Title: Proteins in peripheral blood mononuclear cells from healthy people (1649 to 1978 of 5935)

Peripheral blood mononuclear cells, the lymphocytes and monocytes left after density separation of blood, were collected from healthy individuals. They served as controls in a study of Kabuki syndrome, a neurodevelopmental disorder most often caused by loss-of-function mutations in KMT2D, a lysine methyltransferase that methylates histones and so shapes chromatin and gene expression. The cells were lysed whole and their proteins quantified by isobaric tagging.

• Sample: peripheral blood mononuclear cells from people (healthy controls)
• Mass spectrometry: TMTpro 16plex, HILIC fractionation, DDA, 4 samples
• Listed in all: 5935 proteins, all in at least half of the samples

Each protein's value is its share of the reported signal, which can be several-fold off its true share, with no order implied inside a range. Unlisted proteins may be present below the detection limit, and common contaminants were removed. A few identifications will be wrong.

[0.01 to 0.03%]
Complex I assembly factor ACAD9, mitochondrial (ACAD9); Short/branched chain specific acyl-CoA dehydrogenase, mitochondrial (ACADSB); Malonate--CoA ligase ACSF3, mitochondrial (ACSF3); Fatty acid CoA ligase Acsl3 (ACSL3); Acetyl-coenzyme A synthetase 2-like, mitochondrial (ACSS1); Adhesion G protein-coupled receptor E5 (ADGRE5); ADP-dependent glucokinase (ADPGK); Arf-GAP with GTPase, ANK repeat and PH domain-containing protein 2 (AGAP2); Aflatoxin B1 aldehyde reductase member 2 (AKR7A2); Aldehyde dehydrogenase family 3 member A2 (ALDH3A2); Succinate-semialdehyde dehydrogenase, mitochondrial (ALDH5A1); Polyunsaturated fatty acid lipoxygenase ALOX12 (ALOX12); Arachidonate 5-lipoxygenase-activating protein (ALOX5AP); AP-3 complex subunit mu-1 (AP3M1).
Apolipoprotein B-100 (APOB); Apolipoprotein L2 (APOL2); Adenine phosphoribosyltransferase (APRT); ADP-ribosylation factor GTPase-activating protein 2 (ARFGAP2); Rho GTPase-activating protein 15 (ARHGAP15); Rho guanine nucleotide exchange factor 6 (ARHGEF6); AT-rich interactive domain-containing protein 4B (ARID4B); PRA1 family protein 3 (ARL6IP5); ADP-ribosylation factor-like protein 8A (ARL8A); Probable bifunctional dTTP/UTP pyrophosphatase/methyltransferase protein (ASMTL); ATP synthase F(1) complex subunit delta, mitochondrial (ATP5F1D); ATP synthase F(0) complex subunit g, mitochondrial (ATP5MG); ATP synthase peripheral stalk subunit F6, mitochondrial (ATP5PF); V-type proton ATPase 116 kDa subunit a 1 (ATP6V0A1).
V-type proton ATPase subunit D (ATP6V1D); Phospholipid-transporting ATPase IA (ATP8A1); BPTF-associated chromatin complex component 1 (BACC1); B-cell scaffold protein with ankyrin repeats (BANK1); Dual E2 ubiquitin-conjugating enzyme/E3 ubiquitin-protein ligase BIRC6 (BIRC6); 3'(2'),5'-bisphosphate nucleotidase 1 (BPNT1); ADP-ribosyl cyclase/cyclic ADP-ribose hydrolase 2 (BST1); Splicing factor C9orf78 (C9orf78); Calcium/calmodulin-dependent protein kinase type 1D (CAMK1D); Calpain-2 catalytic subunit (CAPN2); Calpain small subunit 1 (CAPNS1); Caspase-4 (CASP4); Coiled-coil and C2 domain-containing protein 1A (CC2D1A); Coiled-coil domain-containing protein 12 (CCDC12).
T-cell surface antigen CD2 (CD2); T-cell surface glycoprotein CD3 zeta chain (CD247); CD48 antigen (CD48); Parafibromin (CDC73); CDK5 regulatory subunit-associated protein 3 (CDK5RAP3); Cell adhesion molecule CEACAM6 (CEACAM6); CUGBP Elav-like family member 2 (CELF2); Ceramide transfer protein (CERT1); CGG triplet repeat-binding protein 1 (CGGBP1); Calcineurin B homologous protein 1 (CHP1); CNK3/IPCEF1 fusion protein (CNK3/IPCEF1/IPCEF1); Protein canopy homolog 3 (CNPY3); Centriolin (CNTRL); Procollagen galactosyltransferase 1 (COLGALT1).
Cleavage and polyadenylation specificity factor subunit 2 (CPSF2); Cleavage and polyadenylation specificity factor subunit 6 (CPSF6); Cyclic AMP-responsive element-binding protein 1 (CREB1/CREM); Casein kinase II subunit alpha' (CSNK2A2); Cleavage stimulation factor subunit 2 (CSTF2); Cleavage stimulation factor subunit 3 (CSTF3); Dipeptidyl peptidase 1 (CTSC); Cullin-4A (CUL4A); CWF19-like protein 1 (CWF19L1); Cytohesin-1 (CYTH1); CXXC motif containing zinc binding protein (CZIB); Disheveled-associated activator of morphogenesis 1 (DAAM1); Dynactin subunit 3 (DCTN3); Putative hydrolase DDAH2 (DDAH2).
Probable ATP-dependent RNA helicase DDX27 (DDX27); Diacylglycerol kinase zeta (DGKZ); DnaJ homolog subfamily A member 2 (DNAJA2); Aspartyl aminopeptidase (DNPEP); Docking protein 3 (DOK3); Zinc finger protein ubi-d4 (DPF2); Dolichol-phosphate mannosyltransferase subunit 1 (DPM1); E3 ubiquitin-protein ligase DTX3L (DTX3L); Dual specificity protein phosphatase 3 (DUSP3); Ethylmalonyl-CoA decarboxylase (ECHDC1); Eukaryotic translation initiation factor 1A, X-chromosomal (EIF1AX/EIF1AY); Eukaryotic translation initiation factor 3 subunit K (EIF3K); ETS-related transcription factor Elf-1 (ELF1); Engulfment and cell motility protein 2 (ELMO2).
ER membrane protein complex subunit 1 (EMC1); Band 4.1-like protein 3 (EPB41L3); Electron transfer flavoprotein-ubiquinone oxidoreductase, mitochondrial (ETFDH); Exocyst complex component 5 (EXOC5); Exosome complex component RRP4 (EXOSC2); Fatty acid-binding protein 5 (FABP5); FAS-associated factor 1 (FAF1); Farnesyl pyrophosphate synthase (FDPS); Ferrochelatase, mitochondrial (FECH); Pre-mRNA 3'-end-processing factor FIP1 (FIP1L1); Peptidyl-prolyl cis-trans isomerase FKBP3 (FKBP3); Peptidyl-prolyl cis-trans isomerase FKBP8 (FKBP8); pre-rRNA 2'-O-ribose RNA methyltransferase FTSJ3 (FTSJ3); Far upstream element-binding protein 3 (FUBP3).
Tissue alpha-L-fucosidase (FUCA1); GA-binding protein alpha chain (GABPA); Galactokinase (GALK1); Guanylate-binding protein 5 (GBP5); Glutamate--cysteine ligase catalytic subunit (GCLC); Elongation factor G, mitochondrial (GFM1); Beta-galactosidase (GLB1); Golgin subfamily A member 5 (GOLGA5); COP9 signalosome complex subunit 1 (GPS1); Phospholipid hydroperoxide glutathione peroxidase GPX4 (GPX4); Glyoxylate reductase/hydroxypyruvate reductase (GRHPR); GrpE protein homolog 1, mitochondrial (GRPEL1); Gasdermin-D (GSDMD); Glycogen [starch] synthase, muscle (GYS1).
HBS1-like protein (HBS1L); Heme-binding protein 1 (HEBP1); E3 ubiquitin-protein ligase HECTD3 (HECTD3); Beta-hexosaminidase subunit alpha (HEXA); Hexokinase-2 (HK2); HLA class II histocompatibility antigen, DQ beta 1 chain (HLA-DQB1); HLA class I histocompatibility antigen, alpha chain E (HLA-E); HLA class I histocompatibility antigen, alpha chain F (HLA-F); Non-histone chromosomal protein HMG-14 (HMGN1); High mobility group nucleosome-binding domain-containing protein 5 (HMGN5); Heterogeneous nuclear ribonucleoprotein H2 (HNRNPH2); Heparanase (HPSE); Estradiol 17-beta-dehydrogenase 11 (HSD17B11); Heat shock protein beta-1 (HSPB1).
Immunoglobulin kappa constant (IGKC); NF-kappa-B essential modulator (IKBKG); DNA-binding protein Ikaros (IKZF1); Integrin-linked kinase-associated serine/threonine phosphatase 2C (ILKAP); Inverted formin-2 (INF2); Inositol polyphosphate-4-phosphatase type I A (INPP4A); Integrin alpha-2 (ITGA2); Integrin beta-5 (ITGB5); Lysine-specific demethylase 2A (KDM2A); Uncharacterized protein KIAA1143 (KIAA1143); Importin subunit alpha-5 (KPNA1); GTPase KRas (KRAS); Ragulator complex protein LAMTOR1 (LAMTOR1); La-related protein 7 (LARP7).
Neutrophil gelatinase-associated lipocalin (LCN2); Leucine-rich repeat-containing protein 40 (LRRC40); U6 snRNA-associated Sm-like protein LSm2 (LSM2); U6 snRNA-associated Sm-like protein LSm3 (LSM3); Lanosterol synthase (LSS); Acyl-protein thioesterase 1 (LYPLA1); Cation-dependent mannose-6-phosphate receptor (M6PR); Mitotic spindle assembly checkpoint protein MAD1 (MAD1L1); Melanoma-associated antigen D2 (MAGED2); Alpha-mannosidase 2 (MAN2A1); Dual specificity mitogen-activated protein kinase kinase 1 (MAP2K1); Methionine adenosyltransferase 2 subunit beta (MAT2B); Calcium uniporter protein, mitochondrial (MCU); Microfibrillar-associated protein 1 (MFAP1).
Mitochondrial fission factor (MFF); MICOS complex subunit MIC13 (MICOS13); Methylmalonyl-CoA mutase, mitochondrial (MMUT); 3-mercaptopyruvate sulfurtransferase (MPST); Large ribosomal subunit protein uL11m (MRPL11); Large ribosomal subunit protein mL37 (MRPL37); S-methyl-5'-thioadenosine phosphorylase (MTAP); Mitochondrial carrier homolog 2 (MTCH2); Phosphatidylinositol-3-phosphate phosphatase MTMR1 (MTMR1); Myotubularin-related protein 12 (MTMR12); Myosin-14 (MYH14); N-acylethanolamine-hydrolyzing acid amidase (NAAA); N-acetylneuraminate-9-phosphate synthase (NANS); Gamma-soluble NSF attachment protein (NAPG).
RNA cytidine acetyltransferase (NAT10); Nuclear cap-binding protein subunit 3 (NCBP3); SH2/SH3 adapter protein NCK1 (NCK1); Nuclear receptor coactivator 5 (NCOA5); NADH dehydrogenase [ubiquinone] 1 alpha subcomplex subunit 7 (NDUFA7); NADH dehydrogenase [ubiquinone] flavoprotein 2, mitochondrial (NDUFV2); Negative elongation factor A (NELFA); Ribosome quality control complex subunit NEMF (NEMF); Protein Niban 2 (NIBAN2); Protein NipSnap homolog 1 (NIPSNAP1); Protein NipSnap homolog 3A (NIPSNAP3A); Omega-amidase NIT2 (NIT2); Glycylpeptide N-tetradecanoyltransferase 1 (NMT1); Nuclear pore complex protein Nup160 (NUP160).
Nuclear pore glycoprotein p62 (NUP62); OCIA domain-containing protein 1 (OCIAD1); Inactive ubiquitin thioesterase OTULINL (OTULINL); Poly(A)-specific ribonuclease PARN (PARN); Gamma-parvin (PARVG); Pre-B-cell leukemia transcription factor-interacting protein 1 (PBXIP1); Poly(rC)-binding protein 2 (PCBP2); Pre-mRNA cleavage complex 2 protein Pcf11 (PCF11); Ethanolamine-phosphate cytidylyltransferase (PCYT2); Programmed cell death protein 6 (PDCD6); 2',5'-phosphodiesterase 12 (PDE12); cGMP-specific 3',5'-cyclic phosphodiesterase (PDE5A); Pyridoxal kinase (PDXK); Pescadillo homolog (PES1).
PHD finger protein 3 (PHF3); D-3-phosphoglycerate dehydrogenase (PHGDH); Phosphorylase b kinase regulatory subunit beta (PHKB); Phosphoinositide 3-kinase adapter protein 1 (PIK3AP1); Phosphatidylinositol 3-kinase catalytic subunit type 3 (PIK3C3); Phosphatidylinositol 4,5-bisphosphate 3-kinase catalytic subunit gamma isoform (PIK3CG); 1-phosphatidylinositol 4,5-bisphosphate phosphodiesterase gamma-1 (PLCG1); Phosphomannomutase 2 (PMM2); Mitochondrial-processing peptidase subunit beta (PMPCB); Peptidyl-prolyl cis-trans isomerase H (PPIH); Protein phosphatase 1 regulatory subunit 21 (PPP1R21); Nuclear inhibitor of protein phosphatase 1 (PPP1R8); Serine/threonine-protein phosphatase 4 regulatory subunit 3A (PPP4R3A); Palmitoyl-protein thioesterase 1 (PPT1).
Peptidylprolyl isomerase domain and WD repeat-containing protein 1 (PPWD1); Lysosomal Pro-X carboxypeptidase (PRCP); Protein arginine N-methyltransferase 1 (PRMT1); Prosaposin (PSAP); PH and SEC7 domain-containing protein 4 (PSD4); 26S proteasome non-ATPase regulatory subunit 4 (PSMD4); 26S proteasome non-ATPase regulatory subunit 8 (PSMD8); Proline-serine-threonine phosphatase-interacting protein 2 (PSTPIP2); Polypyrimidine tract-binding protein 1 (PTBP1); N-acetyltaurine hydrolase (PTER); Prostaglandin G/H synthase 1 (PTGS1); Receptor-type tyrosine-protein phosphatase epsilon (PTPRE); Paxillin (PXN); KH domain-containing RNA-binding protein QKI (QKI).
Ras-related protein Rab-18 (RAB18); Ras-related protein Rab-44 (RAB44); Rab GTPase-activating protein 1 (RABGAP1); Rab5 GDP/GTP exchange factor (RABGEF1); Rab-like protein 6 (RABL6); Rap1 GTPase-activating protein 2 (RAP1GAP2); Rap1 GTPase-GDP dissociation stimulator 1 (RAP1GDS1); Ras-related protein Rap-2b (RAP2B); RAS guanyl-releasing protein 2 (RASGRP2); Retinoblastoma-binding protein 5 (RBBP5); Pre-mRNA-splicing factor RBM22 (RBM22); RNA-binding protein 26 (RBM26); Receptor expression-enhancing protein 5 (REEP5); RalBP1-associated Eps domain-containing protein 1 (REPS1).
Receptor-interacting serine/threonine-protein kinase 1 (RIPK1); Ribonuclease H2 subunit A (RNASEH2A); Large ribosomal subunit protein eL18 (RPL18); Regulation of nuclear pre-mRNA domain-containing protein 2 (RPRD2); Small ribosomal subunit protein eS12 (RPS12); Small ribosomal subunit protein uS10 (RPS20); Ribosomal protein S6 kinase alpha-5 (RPS6KA5); RRP12-like protein (RRP12); Remodeling and spacing factor 1 (RSF1); Ras suppressor protein 1 (RSU1); Protein S100-P (S100P); Lysosome membrane protein 2 (SCARB2); Saccharopine dehydrogenase-like oxidoreductase (SCCPDH); N-terminal kinase-like protein (SCYL1).
Translocation protein SEC63 homolog (SEC63); Nucleoporin SEH1 (SEH1L); Selenide, water dikinase 1 (SEPHS1); Serpin B6 (SERPINB6); N-sulphoglucosamine sulphohydrolase (SGSH); Endophilin-B2 (SH3GLB2); Src kinase-associated phosphoprotein 1 (SKAP1); Superkiller complex protein 2 (SKIC2); ADP/ATP translocase 3 (SLC25A6); Kanadaptin (SLC4A1AP); Sarcolemmal membrane-associated protein (SLMAP); U5 small nuclear ribonucleoprotein 40 kDa protein (SNRNP40); Small nuclear ribonucleoprotein Sm D1 (SNRPD1); Small nuclear ribonucleoprotein Sm D2 (SNRPD2).
Sorting nexin-17 (SNX17); Sorting nexin-18 (SNX18); Nuclear autoantigen Sp-100 (SP100); Serine palmitoyltransferase 1 (SPTLC1); Sorcin (SRI); Signal recognition particle 9 kDa protein (SRP9); Signal recognition particle receptor subunit beta (SRPRB); Single-stranded DNA-binding protein, mitochondrial (SSBP1); Translocon-associated protein subunit alpha (SSR1); Signal transducing adapter molecule 2 (STAM2); Serine/threonine-protein kinase 38 (STK38); Stomatin-like protein 2, mitochondrial (STOML2); Syntaxin-4 (STX4); Syntaxin-5 (STX5).
Transforming acidic coiled-coil-containing protein 1 (TACC1); Thromboxane-A synthase (TBXAS1); Very-long-chain enoyl-CoA reductase (TECR); Telomeric repeat-binding factor 2 (TERF2); Testis-expressed protein 10 (TEX10); Serotransferrin (TF); Protein TFG (TFG); Tuftelin-interacting protein 11 (TFIP11); Transforming growth factor beta-1 proprotein (TGFB1); Trans-Golgi network integral membrane protein 2 (TGOLN2); Protein THEMIS2 (THEMIS2); THO complex subunit 1 (THOC1); THO complex subunit 5 (THOC5); Thimet oligopeptidase (THOP1).
Mitochondrial import inner membrane translocase subunit TIM44 (TIMM44); TIP41-like protein (TIPRL); Toll-like receptor 2 (TLR2); Toll-like receptor 8 (TLR8); Voltage-gated monoatomic cation channel TMEM109 (TMEM109); Transmembrane protein 33 (TMEM33); Thioredoxin-related transmembrane protein 4 (TMX4); Target of Myb1 membrane trafficking protein (TOM1); Trafficking protein particle complex subunit 3 (TRAPPC3); Trafficking protein particle complex subunit 9 (TRAPPC9); Thyroid receptor-interacting protein 11 (TRIP11); TSC22 domain family protein 4 (TSC22D4); Tumor susceptibility gene 101 protein (TSG101); Thiosulfate sulfurtransferase (TST).
Tubulin beta-4B chain (TUBB4B); TYRO protein tyrosine kinase-binding protein (TYROBP); Ubiquitin-conjugating enzyme E2 K (UBE2K); Ubiquitin-protein ligase E3C (UBE3C); Ubiquitin-like domain-containing CTD phosphatase 1 (UBLCP1); Ubiquilin-1 (UBQLN1); Uridine 5'-monophosphate synthase (UMPS); Ubiquitin carboxyl-terminal hydrolase 8 (USP8); Protein VAC14 homolog (VAC14); Vesicle-associated membrane protein 8 (VAMP8); Vacuolar protein sorting-associated protein 16 homolog (VPS16); Vacuolar protein sorting-associated protein 33B (VPS33B); Vacuolar protein-sorting-associated protein 36 (VPS36); Vam6/Vps39-like protein (VPS39).
Syndetin (VPS50); Vacuolar protein sorting-associated protein 53 homolog (VPS53); WASH complex subunit 4 (WASHC4); pre-mRNA 3' end processing protein WDR33 (WDR33); WD repeat-containing protein 5 (WDR5); DNA repair protein complementing XP-C cells (XPC); Exportin-T (XPOT); BUB3-interacting and GLEBS motif-containing protein ZNF207 (ZNF207).